## Trypanosoma cruzi Tc00.1047053508325.160 – Retrotransposon hot spot (RHS) protein, putative

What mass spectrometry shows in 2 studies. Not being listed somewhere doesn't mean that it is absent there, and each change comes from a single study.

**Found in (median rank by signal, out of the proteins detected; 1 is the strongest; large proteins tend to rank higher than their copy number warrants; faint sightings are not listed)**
* epimastigotes [no. 1200 of 7500 (1 study)]
* cultured cells [no. 730 of 1900 (1 study)]
* trypomastigotes [no. 1800 of 3400 (1 study)]
* amastigotes [no. 3200 of 4700 (1 study)]

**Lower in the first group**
* amastigote vs epimastigote stage — Trypanosoma cruzi CL Brener parasites — 4.5x (n=8)